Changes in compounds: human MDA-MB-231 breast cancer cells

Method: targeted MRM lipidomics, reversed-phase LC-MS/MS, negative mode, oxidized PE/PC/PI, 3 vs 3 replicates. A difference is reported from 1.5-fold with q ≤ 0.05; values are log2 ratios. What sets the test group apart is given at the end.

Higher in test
name,log2 fold change,replicates agreeing
PC 18:1/20:4;O3,+6.8,3/3
PE 18:0/22:4;O3 (tentative),+6.6,3/3
PI 18:1/20:4;O2,+6.3,3/3
PI 18:0/20:4;O3,+6.3,3/3
PI 18:1/20:4;O3,+5.8,3/3
PI 18:0/22:4;O3 (tentative),+5.6,3/3
PC 16:0/20:4;O3,+5.6,3/3
PE 18:1/20:4;O3,+5.4,3/3
PC 18:0/20:4;O3,+5.3,3/3
PE 18:0/20:4;O3,+5.2,3/3
PI 18:0/20:4;O2,+5.2,3/3
PC 16:0/22:4;O2 (tentative),+4.6,3/3
PI 18:1/20:4;O,+4.2,3/3
PI 18:0/22:4;O2 (tentative),+4.0,3/3
PI 16:0/20:4;O,+3.9,3/3
PC 18:1/20:4;O2,+3.7,3/3
PI 18:0/20:4;O,+3.2,3/3
PC 18:0/20:4;O2,+3.2,3/3
PE 16:0/20:4;O,+3.1,3/3
PE 18:1/20:4;O2,+3.0,3/3
PE 18:0/20:4;O2,+3.0,3/3
PI 16:0/20:4;O3,+2.9,3/3
PE 18:0/22:4;O2 (tentative),+2.6,3/3
PI 18:0/22:4;O,+2.4,3/3
PE 18:1/20:4;O,+2.4,3/3
PE 16:0/22:4;O,+2.4,3/3
PC 16:0/20:4;O,+2.0,3/3
PC 18:0/20:4;O,+2.0,3/3
PE 18:0/20:4;O,+1.8,3/3
PC 16:0/20:4;O2,+1.7,3/3
PC 18:1/20:4;O,+1.7,3/3

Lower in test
molecule,log2 fold change,replicates agreeing
PC 18:0/22:4;O,-0.9,3/3

The two groups: 10 µM compound 1 (2 h) vs DMSO. This comparison covers MDA-MB-231 triple-negative breast cancer cells treated for 2 h with 10 µM of compound 1, a chlorido iron(III) salophene complex, against DMSO-treated cells. Such complexes shuttle between Fe(III) and Fe(II), generate organic radicals with hydrogen peroxide and drive peroxidation of polyunsaturated membrane lipids, a hallmark of ferroptosis. Oxidized arachidonoyl- and adrenoyl-containing PC, PE and PI species were measured by targeted LC-MS/MS.

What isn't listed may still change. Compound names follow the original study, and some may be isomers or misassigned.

Oxidation is broad across all three phospholipid classes, with triply oxygenated species and doubly oxygenated PI 18:1/20:4;O2 rising most. Singly oxygenated species increase far less, at roughly 3- to 18-fold. PC 18:0/22:4;O falls slightly.